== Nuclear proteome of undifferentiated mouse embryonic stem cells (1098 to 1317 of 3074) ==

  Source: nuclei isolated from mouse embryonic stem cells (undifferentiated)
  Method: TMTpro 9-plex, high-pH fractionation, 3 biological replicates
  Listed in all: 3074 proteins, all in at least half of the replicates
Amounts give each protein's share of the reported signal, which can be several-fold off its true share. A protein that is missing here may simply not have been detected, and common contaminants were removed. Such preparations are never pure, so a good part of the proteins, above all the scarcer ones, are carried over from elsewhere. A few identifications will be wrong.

  Cul3 — 0.016%
  Psma1 — 0.016%
  Psmd1 — 0.016%
  Mcm5 — 0.016%
  N4bp2l2 — 0.016%
  Psmd2 — 0.016%
  Rpl24 — 0.016%
  Tasor2 — 0.016%
  Taf6 — 0.016%
  Cbll1 — 0.016%
  Surf2 — 0.016%
  Rps19bp1 — 0.016%
  Ints7 — 0.016%
  Rps24 — 0.016%
  Dnajc7 — 0.016%
  Rarg — 0.016%
  Clasp2 — 0.016%
  Znf532 — 0.016%
  Pgam1 — 0.016%
  LRWD1 — 0.016%
  Llph — 0.016%
  Zmym5 — 0.015%
  Plekha7 — 0.015%
  Ppil1 — 0.015%
  Sae1 — 0.015%
  Oxct1 — 0.015%
  Ilk — 0.015%
  Usp36 — 0.015%
  Elp1 — 0.015%
  Kpna6 — 0.015%
  Znf830 — 0.015%
  Rpl28 — 0.015%
  Zmym4 — 0.015%
  Ncoa5 — 0.015%
  Rnf40 — 0.015%
  Yeats4 — 0.015%
  Utp25 — 0.015%
  Naa15 — 0.015%
  Pqbp1 — 0.015%
  Nxf1 — 0.015%
  Gldc — 0.015%
  Ncbp2 — 0.015%
  Prr12 — 0.015%
  Eif4g2 — 0.015%
  Limch1 — 0.015%
  Kdm6b — 0.015%
  Rnpc3 — 0.015%
  Urb2 — 0.015%
  Znf668 — 0.015%
  Cdc23 — 0.015%
  Ppil3 — 0.015%
  Rnf168 — 0.015%
  Nsd2 — 0.015%
  Banf1 — 0.015%
  Srsf7 — 0.015%
  Cnot1 — 0.015%
  Polr1d — 0.015%
  Chtop — 0.015%
  Aars1 — 0.014%
  Ino80 — 0.014%
  Dapk1 — 0.014%
  Znf518b — 0.014%
  Flii — 0.014%
  Wdr76 — 0.014%
  Calm2 — 0.014%
  Ptbp2 — 0.014%
  Naca — 0.014%
  Tcea3 — 0.014%
  Thyn1 — 0.014%
  Xab2 — 0.014%
  Psat1 — 0.014%
  Mbip — 0.014%
  Atxn2l — 0.014%
  Pdia5 — 0.014%
  Gigyf2 — 0.014%
  Brd9 — 0.014%
  Zscan21 — 0.014%
  Ppig — 0.014%
  2310022A10Rik — 0.014%
  Elob — 0.014%
  Ccar2 — 0.014%
  Adar — 0.014%
  Abcf1 — 0.014%
  Hdlbp — 0.014%
  Aqr — 0.014%
  Thoc7 — 0.014%
  Eed — 0.014%
  Nova2 — 0.014%
  Specc1l — 0.014%
  Patz1 — 0.014%
  Pphln1 — 0.014%
  Yap1 — 0.014%
  Rps26 — 0.014%
  Atp13a1 — 0.014%
  Gtf2f1 — 0.014%
  Hars1 — 0.013%
  Triobp — 0.013%
  Polr1c — 0.013%
  Chd1l — 0.013%
  Tnpo1 — 0.013%
  Arglu1 — 0.013%
  Zranb2 — 0.013%
  Rpl23a — 0.013%
  Kif14 — 0.013%
  Rpl14 — 0.013%
  Tead4 — 0.013%
  Ap2a1 — 0.013%
  Smc5 — 0.013%
  Bcl7a — 0.013%
  Zbtb14 — 0.013%
  Aurka — 0.013%
  Wdr33 — 0.013%
  Strap — 0.013%
  Blm — 0.013%
  Snrpf — 0.013%
  Dync1li2 — 0.013%
  Sun2 — 0.013%
  Khdc4 — 0.013%
  Slc25a5 — 0.013%
  Impact — 0.013%
  Ppif — 0.013%
  Dctn2 — 0.013%
  Ranbp1 — 0.013%
  Ythdc1 — 0.013%
  Gm17067 — 0.013%
  Wdr1 — 0.013%
  Bud31 — 0.013%
  Gm20517 — 0.013%
  Cdc40 — 0.013%
  Fcf1 — 0.013%
  Srrm1 — 0.013%
  Bcor — 0.013%
  Lamc1 — 0.013%
  Nutf2 — 0.013%
  Tufm — 0.013%
  Psma7 — 0.013%
  Ppp1r9b — 0.013%
  Paics — 0.013%
  Canx — 0.013%
  St13 — 0.013%
  Gtf2ird1 — 0.013%
  Ccdc124 — 0.013%
  Ing3 — 0.013%
  Senp1 — 0.013%
  Dhx8 — 0.013%
  Six4 — 0.013%
  IntS13 — 0.013%
  Kars — 0.013%
  Scaf1 — 0.013%
  Sap130 — 0.013%
  Coil — 0.013%
  Zfp998 — 0.013%
  Psmd7 — 0.013%
  Npm3 — 0.013%
  Sgo1 — 0.013%
  Srek1 — 0.013%
  Crebbp — 0.012%
  Tmem209 — 0.012%
  Bzw2 — 0.012%
  Anxa6 — 0.012%
  Ncapd2 — 0.012%
  Rps2 — 0.012%
  Mpp7 — 0.012%
  Wdr82 — 0.012%
  Hspa14 — 0.012%
  Rpl32 — 0.012%
  Ska3 — 0.012%
  Sumo3 — 0.012%
  Atad3a — 0.012%
  Ccdc137 — 0.012%
  Cltc — 0.012%
  Satb1 — 0.012%
  Dsn1 — 0.012%
  Ccdc88c — 0.012%
  Denr — 0.012%
  Tor1aip1 — 0.012%
  Arid2 — 0.012%
  Elavl2 — 0.012%
  Klf3 — 0.012%
  Hsph1 — 0.012%
  Ubl5 — 0.012%
  Setd5 — 0.012%
  Gspt1 — 0.012%
  Kmt2a — 0.012%
  Ubxn7 — 0.012%
  Amt — 0.012%
  Atad1 — 0.012%
  Znf518a — 0.012%
  Znf131 — 0.012%
  Kdm3b — 0.012%
  Txlng — 0.012%
  Rxra — 0.012%
  Pml — 0.012%
  Rpl38 — 0.012%
  Zfp988 — 0.012%
  Prp4k — 0.012%
  Rpl35a — 0.012%
  Eps15l1 — 0.012%
  RTRAF — 0.012%
  Nfyc — 0.012%
  Riox2 — 0.012%
  Mrpl3 — 0.012%
  Bccip — 0.012%
  Ppih — 0.012%
  Anapc5 — 0.012%
  Uaca — 0.012%
  Gabpb1 — 0.012%
  Steep1 — 0.012%
  Cdca7l — 0.012%
  Orc4 — 0.012%
  Npat — 0.012%
  Ctdspl2 — 0.012%
  Hspb1 — 0.011%
  Plcb3 — 0.011%
  Hdac2 — 0.011%
  Znf48 — 0.011%
  Actr1b — 0.011%
  Sp2 — 0.011%
  Nol6 — 0.011%
  Slc4a1ap — 0.011%